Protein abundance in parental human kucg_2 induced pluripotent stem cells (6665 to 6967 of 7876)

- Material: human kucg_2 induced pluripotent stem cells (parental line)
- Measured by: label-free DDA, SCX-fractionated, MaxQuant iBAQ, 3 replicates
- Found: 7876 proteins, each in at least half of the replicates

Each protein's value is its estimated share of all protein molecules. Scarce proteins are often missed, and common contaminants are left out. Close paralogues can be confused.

ABLIM1 [O14639]: 1 ppm; ICE2 [Q659A1]: 1 ppm; RFTN1 [Q14699]: 1 ppm; PARP14 [Q460N5]: 1 ppm; DTD2 [Q96FN9]: 1 ppm; MINK1 [Q8N4C8]: 1 ppm; HMBOX1 [Q6NT76]: 1 ppm; BORCS5 [Q969J3]: 1 ppm; AP5Z1 [O43299]: 1 ppm; FKBP7 [Q9Y680]: 1 ppm; MIB1 [Q86YT6]: 1 ppm; BRF1 [Q92994]: 1 ppm; ZNF90 [Q03938]: 1 ppm; TAF1B [Q53T94]: 1 ppm; RASGRF2 [O14827]: 1 ppm; FERRY3 [Q9NQ89]: 1 ppm; CENPO [Q9BU64]: 1 ppm; FAM53C [Q9NYF3]: 1 ppm; ZNF629 [Q9UEG4]: 1 ppm.
ZNF280D [Q6N043]: 1 ppm; BLTP3A [Q6BDS2]: 1 ppm; DOK1 [Q99704]: 1 ppm; ICA1 [Q05084]: 1 ppm; SP8 [Q8IXZ3]: 1 ppm; ROBO1 [Q9Y6N7]: 1 ppm; ZNF595 [Q8IYB9]: 1 ppm; TUT4 [Q5TAX3]: 1 ppm; NR2C1 [P13056]: 1 ppm; UNC5B [Q8IZJ1]: 1 ppm; NCR3LG1 [Q68D85]: 1 ppm; GK/GK3 [P32189]: 1 ppm; FCHO1 [O14526]: 1 ppm; IL17RD [Q8NFM7]: 1 ppm; TRMO [Q9BU70]: 1 ppm; MAP3K20 [Q9NYL2]: 1 ppm; TMEM161B [Q8NDZ6]: 1 ppm; STK11 [Q15831]: 1 ppm, seen in 2 of 3; PIKFYVE [Q9Y2I7]: 1 ppm.
THBS1 [P07996]: 1 ppm; IFT52 [Q9Y366]: 1 ppm; TYRO3 [Q06418]: 1 ppm; PTPRA [P18433]: 1 ppm; GPC2 [Q8N158]: 1 ppm; LYSMD1 [Q96S90]: 1 ppm; TET1 [Q8NFU7]: 0.99 ppm; CENPI [Q92674]: 0.99 ppm; NTAN1 [Q96AB6]: 0.99 ppm; LDHD [Q86WU2]: 0.99 ppm; GRK6 [P43250]: 0.99 ppm; RNF145 [Q96MT1]: 0.99 ppm; RASSF2 [P50749]: 0.99 ppm; ERVMER34-1 [Q9H9K5]: 0.99 ppm; GNB5 [O14775]: 0.98 ppm, seen in 2 of 3; BRSK2 [Q8IWQ3]: 0.98 ppm; KDM8 [Q8N371]: 0.98 ppm; STRADA [Q7RTN6]: 0.98 ppm; TTC21B [Q7Z4L5]: 0.98 ppm.
GEN1 [Q17RS7]: 0.98 ppm; PGGHG [Q32M88]: 0.98 ppm; C2orf49 [Q9BVC5]: 0.98 ppm; TECPR2 [O15040]: 0.98 ppm; N4BP1 [O75113]: 0.98 ppm; CCDC8 [Q9H0W5]: 0.98 ppm; ZNF362 [Q5T0B9]: 0.97 ppm; LZTS2 [Q9BRK4]: 0.97 ppm; CACHD1 [Q5VU97]: 0.97 ppm; CARD19 [Q96LW7]: 0.97 ppm; CCDC77 [Q9BR77]: 0.97 ppm; ST3GAL2 [Q16842]: 0.97 ppm; ARHGEF10L [Q9HCE6]: 0.97 ppm; METTL22 [Q9BUU2]: 0.96 ppm; PPP1R21 [Q6ZMI0]: 0.96 ppm; ZNF414 [Q96IQ9]: 0.96 ppm; STAMBPL1 [Q96FJ0]: 0.96 ppm; IFT22 [Q9H7X7]: 0.96 ppm; BRF2 [Q9HAW0]: 0.96 ppm.
CHSY1 [Q86X52]: 0.96 ppm; QSOX1 [O00391]: 0.96 ppm; FZD2 [Q14332]: 0.96 ppm; ACVR1 [Q04771]: 0.96 ppm, seen in 2 of 3; ZNF770 [Q6IQ21]: 0.96 ppm; DEPTOR [Q8TB45]: 0.96 ppm, seen in 2 of 3; OPTN [Q96CV9]: 0.96 ppm; ADGRE5 [P48960]: 0.96 ppm; PHYHIP [Q92561]: 0.95 ppm; KIF1C [O43896]: 0.95 ppm; FKRP [Q9H9S5]: 0.95 ppm, seen in 2 of 3; GRIP1 [Q9Y3R0]: 0.95 ppm; PARVB [Q9HBI1]: 0.95 ppm; BRPF1 [P55201]: 0.95 ppm; ABCB1 [P08183]: 0.95 ppm; KANSL3 [Q9P2N6]: 0.95 ppm; POTEE/POTEF/POTEI [Q6S8J3]: 0.95 ppm; ZBTB34 [Q8NCN2]: 0.95 ppm, seen in 2 of 3; PHF20 [Q9BVI0]: 0.95 ppm.
RGP1 [Q92546]: 0.95 ppm; UAP1L1 [Q3KQV9]: 0.94 ppm; NID1 [P14543]: 0.94 ppm; USP20 [Q9Y2K6]: 0.94 ppm, seen in 2 of 3; PDE4DIP [Q5VU43]: 0.94 ppm; ADAM22 [Q9P0K1]: 0.94 ppm, seen in 2 of 3; FAM83F [Q8NEG4]: 0.94 ppm; SAPCD2 [Q86UD0]: 0.94 ppm; ZNF286A/ZNF286B [Q9HBT8]: 0.94 ppm; CTSH [P09668]: 0.93 ppm; PDK2 [Q15119]: 0.93 ppm; CLTCL1 [P53675]: 0.93 ppm; ZBTB10 [Q96DT7]: 0.93 ppm; SEPTIN5 [Q99719]: 0.93 ppm, seen in 2 of 3; BCL2L11 [O43521]: 0.93 ppm, seen in 2 of 3; POC5 [Q8NA72]: 0.93 ppm; HERC1 [Q15751]: 0.93 ppm; EEF1AKMT1 [Q8WVE0]: 0.93 ppm, seen in 2 of 3; RNF111 [Q6ZNA4]: 0.93 ppm.
MEGF10 [Q96KG7]: 0.93 ppm; ZC3H10 [Q96K80]: 0.93 ppm; ELMO1 [Q92556]: 0.93 ppm; NEK6 [Q9HC98]: 0.92 ppm; PRPH [P41219]: 0.92 ppm; CNTN1 [Q12860]: 0.92 ppm; BCL7A [Q4VC05]: 0.92 ppm; FBXO17 [Q96EF6]: 0.92 ppm, seen in 2 of 3; ANKRD27 [Q96NW4]: 0.92 ppm; TBC1D7 [Q9P0N9]: 0.92 ppm; TNS3 [Q68CZ2]: 0.92 ppm; BICD1 [Q96G01]: 0.92 ppm; INSR [P06213]: 0.92 ppm; FHIP2B [Q86V87]: 0.92 ppm; UNC93B1 [Q9H1C4]: 0.92 ppm; STEAP3 [Q658P3]: 0.92 ppm; DVL1/DVL1P1 [O14640]: 0.91 ppm; ZDHHC18 [Q9NUE0]: 0.91 ppm; GUF1 [Q8N442]: 0.91 ppm.
PCGF1 [Q9BSM1]: 0.91 ppm, seen in 2 of 3; ATP1B2 [P14415]: 0.91 ppm; ZNF516 [Q92618]: 0.91 ppm; RREB1 [Q92766]: 0.91 ppm; TMEM135 [Q86UB9]: 0.91 ppm, seen in 2 of 3; UBXN8 [O00124]: 0.91 ppm; B3GALT6 [Q96L58]: 0.91 ppm, seen in 2 of 3; CRAT [P43155]: 0.91 ppm; SEMA4D [Q92854]: 0.91 ppm; KATNBL1 [Q9H079]: 0.9 ppm; GBA2 [Q9HCG7]: 0.9 ppm; CABIN1 [Q9Y6J0]: 0.9 ppm; NDOR1 [Q9UHB4]: 0.9 ppm; FERMT1 [Q9BQL6]: 0.9 ppm; FKBP9 [O95302]: 0.9 ppm; DAB2IP [Q5VWQ8]: 0.9 ppm; HACE1 [Q8IYU2]: 0.9 ppm; GLT8D1 [Q68CQ7]: 0.9 ppm; NCEH1 [Q6PIU2]: 0.9 ppm.
CCDC93 [Q567U6]: 0.89 ppm; ZNF239 [Q16600]: 0.89 ppm; JADE2 [Q9NQC1]: 0.89 ppm; TOR2A [Q5JU69]: 0.89 ppm, seen in 2 of 3; ATF6B [Q99941]: 0.89 ppm; PPP1R37 [O75864]: 0.89 ppm; ANKRD52 [Q8NB46]: 0.89 ppm; KIAA0753 [Q2KHM9]: 0.89 ppm, seen in 2 of 3; CCHCR1 [Q8TD31]: 0.89 ppm, seen in 2 of 3; LRRC8D [Q7L1W4]: 0.89 ppm; PKN3 [Q6P5Z2]: 0.88 ppm; MAP1A [P78559]: 0.88 ppm; WNK2 [Q9Y3S1]: 0.88 ppm; TNIP1 [Q15025]: 0.88 ppm; STK11IP [Q8N1F8]: 0.88 ppm; CLK3 [P49761]: 0.88 ppm; JMJD4 [Q9H9V9]: 0.88 ppm; ICOSLG [O75144]: 0.88 ppm; SASH1 [O94885]: 0.88 ppm.
C7orf25 [Q9BPX7]: 0.88 ppm; C15orf39 [Q6ZRI6]: 0.88 ppm; ADARB1 [P78563]: 0.88 ppm; E2F6 [O75461]: 0.88 ppm, seen in 2 of 3; MBD1 [Q9UIS9]: 0.88 ppm; VWA8 [A3KMH1]: 0.88 ppm; TENT5B [Q96A09]: 0.88 ppm; GNPDA2 [Q8TDQ7]: 0.87 ppm; MCUB [Q9NWR8]: 0.87 ppm; CAMSAP2 [Q08AD1]: 0.87 ppm; WDFY2 [Q96P53]: 0.87 ppm; SLC4A2 [P04920]: 0.87 ppm; AGFG2 [O95081]: 0.87 ppm; EML1 [O00423]: 0.87 ppm; RALGPS2 [Q86X27]: 0.87 ppm; EPC1 [Q9H2F5]: 0.86 ppm; YOD1 [Q5VVQ6]: 0.86 ppm, seen in 2 of 3; SEMA4B [Q9NPR2]: 0.86 ppm; LIMK1 [P53667]: 0.86 ppm.
HLA-E [P13747]: 0.86 ppm; RUFY2 [Q8WXA3]: 0.86 ppm; CNNM4 [Q6P4Q7]: 0.86 ppm; TNRC6A [Q8NDV7]: 0.86 ppm; ZBED5 [Q49AG3]: 0.86 ppm; FUT8 [Q9BYC5]: 0.86 ppm; ABR [Q12979]: 0.86 ppm; ARHGAP10 [A1A4S6]: 0.85 ppm; DYNC2I2 [Q96EX3]: 0.85 ppm, seen in 2 of 3; NLGN4Y [Q8NFZ3]: 0.85 ppm; SMAP2 [Q8WU79]: 0.85 ppm, seen in 2 of 3; USP30 [Q70CQ3]: 0.85 ppm; SNX14 [Q9Y5W7]: 0.85 ppm; IGFBPL1 [Q8WX77]: 0.85 ppm; PLCG2 [P16885]: 0.85 ppm; ZNF618 [Q5T7W0]: 0.85 ppm; STK17B [O94768]: 0.85 ppm, seen in 2 of 3; DHRS1 [Q96LJ7]: 0.85 ppm; KDF1 [Q8NAX2]: 0.84 ppm.
DTX2 [Q86UW9]: 0.84 ppm; RBM48 [Q5RL73]: 0.84 ppm, seen in 2 of 3; RERE [Q9P2R6]: 0.84 ppm; NUDT19 [A8MXV4]: 0.84 ppm; WDSUB1 [Q8N9V3]: 0.84 ppm; ACAD10 [Q6JQN1]: 0.84 ppm; XRCC3 [O43542]: 0.84 ppm; PHF12 [Q96QT6]: 0.84 ppm; SIK3 [Q9Y2K2]: 0.84 ppm; ATG4C [Q96DT6]: 0.84 ppm; ANAPC16 [Q96DE5]: 0.84 ppm, seen in 2 of 3; DNM3 [Q9UQ16]: 0.84 ppm; RPS6KA5 [O75582]: 0.83 ppm; AMFR [Q9UKV5]: 0.83 ppm; EAF1 [Q96JC9]: 0.83 ppm; C19orf47 [Q8N9M1]: 0.83 ppm; TYW3 [Q6IPR3]: 0.83 ppm; SLC25A36 [Q96CQ1]: 0.83 ppm, seen in 2 of 3; HLA-B [P01889]: 0.83 ppm.
SRGAP2 [O75044]: 0.83 ppm; PLEKHF2 [Q9H8W4]: 0.83 ppm; KLHL12 [Q53G59]: 0.83 ppm; ZBTB14 [O43829]: 0.83 ppm; SHROOM2 [Q13796]: 0.83 ppm; SYNRG [Q9UMZ2]: 0.83 ppm; RCBTB2 [O95199]: 0.83 ppm; AKAP9 [Q99996]: 0.83 ppm; FAM110A [Q9BQ89]: 0.82 ppm; LARP6 [Q9BRS8]: 0.82 ppm; ARHGAP11A [Q6P4F7]: 0.82 ppm; BMP7 [P18075]: 0.82 ppm; TEPSIN [Q96N21]: 0.82 ppm; NAT1 [P18440]: 0.82 ppm; RALGAPA2 [Q2PPJ7]: 0.82 ppm; ADPRH [P54922]: 0.82 ppm; CCNT2 [O60583]: 0.82 ppm; LETMD1 [Q6P1Q0]: 0.81 ppm, seen in 2 of 3; CEP72 [Q9P209]: 0.81 ppm.
ZBTB48 [P10074]: 0.81 ppm; PHKA2 [P46019]: 0.81 ppm; HID1 [Q8IV36]: 0.81 ppm; ZNF696 [Q9H7X3]: 0.81 ppm; TANC1 [Q9C0D5]: 0.8 ppm; PLXNB1 [O43157]: 0.8 ppm; SLC26A2 [P50443]: 0.8 ppm; KCNAB2 [Q13303]: 0.8 ppm, seen in 2 of 3; ZNF521 [Q96K83]: 0.8 ppm; MCF2L [O15068]: 0.8 ppm; GPR108 [Q9NPR9]: 0.8 ppm, seen in 2 of 3; ESCO2 [Q56NI9]: 0.8 ppm; SNAPC1 [Q16533]: 0.8 ppm; RNF146 [Q9NTX7]: 0.8 ppm; PTGFRN [Q9P2B2]: 0.8 ppm; METTL25 [Q8N6Q8]: 0.8 ppm; TAF9 [Q16594]: 0.79 ppm, seen in 2 of 3; FGFR4 [P22455]: 0.79 ppm; L3MBTL3 [Q96JM7]: 0.79 ppm.
KIAA1671 [Q9BY89]: 0.79 ppm; PLEKHG4B [Q96PX9]: 0.79 ppm; CHPF2 [Q9P2E5]: 0.79 ppm; CERK [Q8TCT0]: 0.79 ppm, seen in 2 of 3; FBN2 [P35556]: 0.79 ppm; MIDEAS [Q6PJG2]: 0.79 ppm; LNX2 [Q8N448]: 0.79 ppm; ZNF66 [Q6ZN08]: 0.79 ppm; FAM114A1 [Q8IWE2]: 0.78 ppm; XYLT1 [Q86Y38]: 0.78 ppm; SETD7 [Q8WTS6]: 0.78 ppm, seen in 2 of 3; RSBN1 [Q5VWQ0]: 0.78 ppm; GPRASP2 [Q96D09]: 0.78 ppm; ZNF652 [Q9Y2D9]: 0.78 ppm; PGBD5 [Q8N414]: 0.78 ppm; KNL1 [Q8NG31]: 0.78 ppm; LRCH2 [Q5VUJ6]: 0.78 ppm; FAR2 [Q96K12]: 0.78 ppm; COL14A1 [Q05707]: 0.78 ppm.
MYBL2 [P10244]: 0.78 ppm; CHST12 [Q9NRB3]: 0.78 ppm; INO80 [Q9ULG1]: 0.77 ppm; SUN2 [Q9UH99]: 0.77 ppm; DHX34 [Q14147]: 0.77 ppm; SLC27A6 [Q9Y2P4]: 0.77 ppm; CNOT6L [Q96LI5]: 0.76 ppm; TAP2 [Q03519]: 0.76 ppm; AGO3 [Q9H9G7]: 0.76 ppm; DYNC2H1 [Q8NCM8]: 0.76 ppm; IRF6 [O14896]: 0.76 ppm; NCAM1 [P13591]: 0.76 ppm; NGFR [P08138]: 0.76 ppm; NCOA2 [Q15596]: 0.76 ppm; TWNK [Q96RR1]: 0.76 ppm; FBXO33 [Q7Z6M2]: 0.76 ppm, seen in 2 of 3; REEP3 [Q6NUK4]: 0.76 ppm; RANBP6 [O60518]: 0.76 ppm.